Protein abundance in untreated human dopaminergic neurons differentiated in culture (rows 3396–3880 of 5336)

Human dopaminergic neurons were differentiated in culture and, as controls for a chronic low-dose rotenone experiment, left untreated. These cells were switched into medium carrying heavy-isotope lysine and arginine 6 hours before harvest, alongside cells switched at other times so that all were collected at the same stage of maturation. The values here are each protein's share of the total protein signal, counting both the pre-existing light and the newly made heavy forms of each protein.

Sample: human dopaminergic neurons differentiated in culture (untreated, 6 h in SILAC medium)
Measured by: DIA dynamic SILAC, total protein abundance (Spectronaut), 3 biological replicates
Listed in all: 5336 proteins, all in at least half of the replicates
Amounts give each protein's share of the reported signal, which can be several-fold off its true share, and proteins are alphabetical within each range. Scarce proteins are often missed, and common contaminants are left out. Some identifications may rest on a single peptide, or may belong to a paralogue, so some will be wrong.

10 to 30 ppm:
AAGAB [Q6PD74]; AARS2 [Q5JTZ9]; ABCB7 [O75027]; ABCF2 [Q9UG63]; ABHD12 [Q8N2K0]; ACAA1 [P09110]; ACBD5 [A0A7I2V2M2]; ACBD6 [Q9BR61]; ACSF3 [Q4G176]; ACSS2 [Q9NR19]; ADAM10 [O14672]; ADGRB3 [O60242]; ADGRL1 [O94910]; AGPAT4 [Q9NRZ5]; AKAP8 [O43823]; AKT2 [P31751]; ALG2 [Q9H553]; ANKRD13D [Q6ZTN6]; ANKRD17 [O75179]; ANKS1A [A0A3B3ISP1]; AP1S1 [P61966]; ARHGAP12 [Q8IWW6]; ARHGAP5 [Q13017]; ARHGEF2 [Q92974].
ARIH2 [O95376]; ARL6IP4 [Q66PJ3]; ARMC8 [Q8IUR7]; ARMT1 [Q9H993]; ATE1 [O95260]; ATG16L1 [Q676U5]; AUP1 [Q9Y679]; B3GAT3 [O94766]; BAG5 [Q9UL15]; BCAR1 [P56945]; BCCIP [Q9P287]; BIRC6 [Q9NR09]; BLVRB [P30043]; BOP1 [Q14137]; BORCS6 [Q96GS4]; BRD8 [Q9H0E9]; BRI3BP [Q8WY22]; BRINP1 [O60477]; BUD13 [Q9BRD0]; C19orf25 [Q9UFG5]; C1QL4 [Q86Z23]; C5orf22 [Q49AR2]; CAMK4 [Q16566]; CAMKK2 [Q96RR4].
CBLN1 [P23435]; CCDC97 [Q96F63]; CCNY [Q8ND76]; CCZ1B/CCZ1 [P86790]; CD99 [P14209]; CELF4 [Q9BZC1]; CEMIP2 [Q9UHN6]; CFAP20 [Q9Y6A4]; CHD3 [Q12873]; CHD8 [Q9HCK8]; CHGA [P10645]; CHID1 [Q9BWS9]; CHN2 [P52757]; CLCN3 [P51790]; CLCN7 [P51798]; CLU [P10909]; COA6 [Q5JTJ3]; COG7 [P83436]; COIL [P38432]; COL6A1 [P12109]; COMMD10 [Q9Y6G5]; COMMD8 [Q9NX08]; COPS7A [Q9UBW8]; COQ5 [Q5HYK3].
COQ7 [Q99807]; COQ8A [Q8NI60]; CPSF2 [Q9P2I0]; CTDP1 [Q9Y5B0]; CTNNBIP1 [Q9NSA3]; CTR9 [Q6PD62]; CTTNBP2NL [Q9P2B4]; CWC15 [Q9P013]; CWC27 [Q6UX04]; CWF19L1 [Q69YN2]; DACT3 [Q96B18]; DBT [P11182]; DCAF8 [Q5TAQ9]; DDHD2 [O94830]; DDX41 [Q9UJV9]; DENND10 [Q8TCE6]; DEPDC5 [O75140]; DHPS [P49366]; DHTKD1 [Q96HY7]; DHX57 [Q6P158]; DIAPH1 [O60610]; DICER1 [Q9UPY3]; DIDO1 [Q9BTC0]; DKC1 [O60832].
DMAC2 [Q9NW81]; DMD [P11532]; DNAJC10 [Q8IXB1]; DNAJC13 [O75165]; DPF1 [E9PDV3]; DPM1 [O60762]; DPP10 [Q8N608]; DPP9 [Q86TI2]; DTX3 [Q8N9I9]; DVL1 [O14640]; DYNC1I1 [A0A0A0MTG2]; EFHD2 [Q96C19]; EFR3B [Q9Y2G0]; EHD3 [Q9NZN3]; EIF4EBP1 [Q13541]; ELP2 [Q6IA86]; EMC7 [Q9NPA0]; EMG1 [Q92979]; ENDOG [Q14249]; EPB41L5 [Q9HCM4]; EPN2 [O95208]; ERAP1 [Q9NZ08]; ERLIN1 [O75477]; EXOG [Q9Y2C4].
FADD [Q13158]; FAM107B [Q9H098]; FAM177A1 [Q8N128]; FAM76B [Q5HYJ3]; FAM89B [Q8N5H3]; FAR1 [Q8WVX9]; FBLL1 [A6NHQ2]; FBXO22 [Q8NEZ5]; FBXO30 [Q8TB52]; FBXW11 [Q9UKB1]; FCHSD2 [O94868]; FECH [P22830]; FGD4 [Q96M96]; FKBP1B [P68106]; FRMD4A [Q9P2Q2]; FUCA2 [Q9BTY2]; FUNDC2 [Q9BWH2]; FYTTD1 [Q96QD9]; GAK [O14976]; GALK1 [P51570]; GATAD2A [Q86YP4]; GEMIN2 [O14893]; GFOD1 [Q9NXC2]; GK [P32189].
GLIPR2 [Q9H4G4]; GLMN [Q92990]; GNB5 [O14775]; GOLGA3 [Q08378]; GOLGA7 [Q7Z5G4]; GOLM1 [Q8NBJ4]; GOLPH3 [Q9H4A6]; GON7 [Q9BXV9]; GPC1 [P35052]; GPKOW [Q92917]; GPR107 [Q5VW38]; GRIK2 [Q13002]; GRIK3 [Q13003]; GRWD1 [Q9BQ67]; GTF2B [Q00403]; GTF3C2 [Q8WUA4]; GTF3C5 [Q9Y5Q8]; H0YIV9 (Glutamyl-tRNA(Gln) amidotransferase subunit C, mitochondrial); H2AX [P16104]; HABP4 [Q5JVS0]; HECA [Q9UBI9]; HMGCL [P35914]; HRC [P23327]; HSPA14 [Q0VDF9].
HTRA1 [Q92743]; HYPK [Q9NX55]; IFIT5 [Q13325]; IGLON5 [A6NGN9]; ILK [Q13418]; INIP [Q9NRY2]; INPP4A [Q96PE3]; INPP5A [Q14642]; INSR [P06213]; INTS3 [Q68E01]; IPO13 [O94829]; IRF2BP1 [Q8IU81]; IRF2BP2 [Q7Z5L9]; IRS1 [P35568]; ISY1 [Q9ULR0]; IVNS1ABP [Q9Y6Y0]; KAT8 [Q9H7Z6]; KBTBD2 [Q8IY47]; KCTD10 [F5GWA4]; KDSR [Q06136]; KEAP1 [Q14145]; KIAA1191 [Q96A73]; KIAA1549 [Q9HCM3]; KLHL22 [Q53GT1].
KSR1 [Q8IVT5]; LACTB [P83111]; LAMA1 [P25391]; LAMC1 [P11047]; LDAH [Q9H6V9]; LIMCH1 [Q9UPQ0]; LRBA [P50851]; LRRN1 [Q6UXK5]; LYRM7 [Q5U5X0]; MACROD1 [A0A6Q8PH91]; MACROD2 [A1Z1Q3]; MADD [Q8WXG6]; MAGED2 [Q9UNF1]; MAP4K5 [Q9Y4K4]; MAPK12 [P53778]; MARCHF5 [Q9NX47]; MAST1 [Q9Y2H9]; MAX [P61244]; MCM3 [P25205]; MCU [Q8NE86]; MED11 [Q9P086]; MED16 [Q9Y2X0]; MED22 [Q15528]; METTL26 [Q96S19].
MFN1 [Q8IWA4]; MFSD10 [Q14728]; MGST1 [P10620]; MINDY1 [Q8N5J2]; MINDY3 [Q9H8M7]; MKKS [Q9HB66]; MKRN2 [Q9H000]; MLF2 [Q15773]; MMTAG2 [Q9BU76]; MORC2 [Q9Y6X9]; MPC1 [Q9Y5U8]; MRE11 [P49959]; MRPL10 [Q7Z7H8]; MRPL14 [Q6P1L8]; MRPL16 [Q9NX20]; MRPL20 [Q9BYC9]; MRPL35 [Q9NZE8]; MRPL40 [Q9NQ50]; MRPL44 [Q9H9J2]; MRPL47 [Q9HD33]; MRPL53 [Q96EL3]; MRPL55 [Q7Z7F7]; MRPS11 [P82912]; MRPS15 [P82914].
MRPS21 [P82921]; MRPS27 [Q92552]; MRPS30 [Q9NP92]; MRPS6 [P82932]; MRPS7 [Q9Y2R9]; MRPS9 [P82933]; MSMO1 [Q15800]; MT-ND5 [P03915]; MTHFD1L [Q6UB35]; MTMR9 [Q96QG7]; MTRES1 [Q9P0P8]; MTTP [P55157]; MYT1 [Q01538]; MYT1L [A0A2R8YF72]; NAA25 [Q14CX7]; NAA30 [Q147X3]; NDUFB6 [O95139]; NDUFB7 [P17568]; NELFA [Q9H3P2]; NF1 [P21359]; NF2 [P35240]; NFYB [P25208]; NGFR [P08138]; NISCH [Q9Y2I1].
NME3 [Q13232]; NME7 [Q9Y5B8]; NR2F2 [P24468]; NRP2 [O60462]; NTN1 [O95631]; NUP188 [Q5SRE5]; ODR4 [Q5SWX8]; ONECUT2 [O95948]; OPTN [Q96CV9]; OTUD6B [Q8N6M0]; OXR1 [Q8N573]; P2RX3 [P56373]; P4HA1 [P13674]; P4HTM [Q9NXG6]; PACS2 [Q86VP3]; PAK4 [O96013]; PAM [P19021]; PARN [O95453]; PARVA [Q9NVD7]; PBLD [P30039]; PBRM1 [Q86U86]; PCDH9 [Q9HC56]; PCP4 [P48539]; PDE10A [Q9Y233].
PDK1 [Q15118]; PDLIM5 [Q96HC4]; PDPK1 [O15530]; PELO [Q9BRX2]; PEX19 [P40855]; PEX5 [P50542]; PHLDB1 [Q86UU1]; PI4K2A [Q9BTU6]; PIK3C3 [Q8NEB9]; PIP4K2C [Q8TBX8]; PIR [O00625]; PKN1 [Q16512]; PLCH1 [Q4KWH8]; PLCL1 [Q15111]; PLEKHA1 [Q9HB21]; PLEKHA6 [Q9Y2H5]; PML [P29590]; PNPLA8 [Q9NP80]; POFUT1 [Q9H488]; POGLUT1 [Q8NBL1]; POGLUT2 [Q6UW63]; POLR2I [P36954]; POLR3F [Q9H1D9]; PPIF [P30405].
PRCC [Q92733]; PRKAR1A [P10644]; PRKCI [P41743]; PRMT6 [Q96LA8]; PRPF39 [Q86UA1]; PSMG1 [O95456]; PTBP3 [O95758]; PTDSS1 [P48651]; PTK7 [Q13308]; PTPN12 [Q05209]; PTPRA [P18433]; PTPRF [P10586]; PTPRO [Q16827]; PURA [Q00577]; RAB24 [Q969Q5]; RAB3B [P20337]; RAB9B [Q9NP90]; RABGAP1L [A0A804HKD7]; RAD50 [Q92878]; RAPGEF1 [A0A804HL87]; RAPGEF2 [Q9Y4G8]; RASAL2 [A0A8Q3SIU1]; RASSF2 [P50749]; RCN3 [Q96D15].
REEP1 [Q9H902]; RELCH [Q9P260]; REXO2 [Q9Y3B8]; RFC4 [P35249]; RHBDD2 [Q6NTF9]; RHOC [P08134]; RING1 [Q06587]; RIPOR1 [Q6ZS17]; RNF13 [O43567]; RNF181 [Q9P0P0]; RNF220 [Q5VTB9]; RNF7 [Q9UBF6]; ROCK2 [O75116]; RPP30 [P78346]; RPS6KA1 [Q15418]; RPTOR [Q8N122]; RRM1 [P23921]; RSBN1 [Q5VWQ0]; RSU1 [Q15404]; RUFY1 [Q96T51]; RUFY2 [Q8WXA3]; RUNDC3B [Q96NL0]; SAP130 [Q9H0E3]; SCAI [Q8N9R8].
SCN3B [Q9NY72]; SDF4 [Q9BRK5]; SEH1L [Q96EE3]; SEPHS2 [Q99611]; SEPTIN10 [Q9P0V9]; SEZ6L [Q9BYH1]; SGIP1 [Q9BQI5]; SGTB [Q96EQ0]; SH3BP4 [Q9P0V3]; SH3GL2 [Q99962]; SHD [Q96IW2]; SIGMAR1 [Q99720]; SIPA1L2 [Q9P2F8]; SLC1A3 [P43003]; SLC25A36 [Q96CQ1]; SLC25A46 [Q96AG3]; SLC35E2B [P0CK96]; SLC37A4 [O43826]; SLC4A1AP [Q9BWU0]; SLC4A8 [Q2Y0W8]; SLIT2 [O94813]; SLU7 [O95391]; SMAD1 [Q15797]; SMARCA1 [P28370].
SMARCD3 [Q6STE5]; SMG8 [Q8ND04]; SMG9 [Q9H0W8]; SMPD1 [P17405]; SMPD4 [A0A7P0T9J6]; SMYD3 [Q9H7B4]; SMYD5 [Q6GMV2]; SNX5 [Q9Y5X3]; SNX9 [Q9Y5X1]; SORBS1 [Q9BX66]; SPAG7 [O75391]; SPATA13 [Q96N96]; SPEN [Q96T58]; SPRYD7 [Q5W111]; SRPRB [Q9Y5M8]; SS18L1 [O75177]; SSH2 [Q76I76]; SSU72 [Q9NP77]; STK38 [Q15208]; STX16 [O14662]; STX6 [O43752]; SUOX [P51687]; SVIP [Q8NHG7]; SWAP70 [Q9UH65].
TAC1 [P20366]; TBC1D9B [Q66K14]; TBCEL [Q5QJ74]; TCAF1 [Q9Y4C2]; TCF25 [Q9BQ70]; TCP11L1 [Q9NUJ3]; TCTN3 [Q6NUS6]; TDG [Q13569]; TDP1 [Q9NUW8]; TEX10 [Q9NXF1]; TFIP11 [Q9UBB9]; THG1L [Q9NWX6]; THNSL1 [Q8IYQ7]; TIMM23 [O14925]; TJP1 [Q07157]; TMED3 [Q9Y3Q3]; TMEM126A [Q9H061]; TMEM132A [Q24JP5]; TMEM201 [Q5SNT2]; TMEM205 [Q6UW68]; TMEM245 [Q9H330]; TMEM63B [Q5T3F8]; TMEM87A [Q8NBN3]; TNC [P24821].
TNFRSF10B [O14763]; TOM1 [O60784]; TOX4 [O94842]; TP53I3 [Q53FA7]; TPMT [P51580]; TRAF3 [Q13114]; TRAFD1 [O14545]; TRAPPC1 [Q9Y5R8]; TRAPPC2/TRAPPC2B [P0DI81]; TRIM46 [Q7Z4K8]; TRNAU1AP [Q9NX07]; TST [Q16762]; TTC9C [Q8N5M4]; UBE2L6 [O14933]; UBE4A [Q14139]; UBE4B [O95155]; UBL7 [Q96S82]; UBXN4 [Q92575]; UNC13B [O14795]; UPF2 [Q9HAU5]; USP48 [Q86UV5]; USP8 [P40818]; VEZT [Q9HBM0]; VLDLR [P98155].
VPS13C [Q709C8]; VPS28 [Q9UK41]; VPS37B [Q9H9H4]; VSTM2L [Q96N03]; VTI1A [A0A994J5N6]; WAC [Q9BTA9]; WASH3P/WASH2P [C4AMC7]; WASHC3 [Q9Y3C0]; WBP4 [O75554]; WDR12 [Q9GZL7]; WDR33 [Q9C0J8]; WDR54 [Q9H977]; WDR91 [A0A804HHS8]; WIPF2 [Q8TF74]; XAB2 [Q9HCS7]; XRCC4 [Q13426]; XXYLT1 [Q8NBI6]; YEATS4 [O95619]; YIPF3 [Q9GZM5]; YOD1 [Q5VVQ6]; ZCCHC8 [Q6NZY4]; ZEB2 [O60315]; ZFHX4 [Q86UP3]; ZFTRAF1 [P0DTL6].
ZMYM3 [Q14202]; ZNF346 [Q9UL40]; ZNF462 [Q96JM2]; ZNF609 [O15014]; ZNF622 [Q969S3].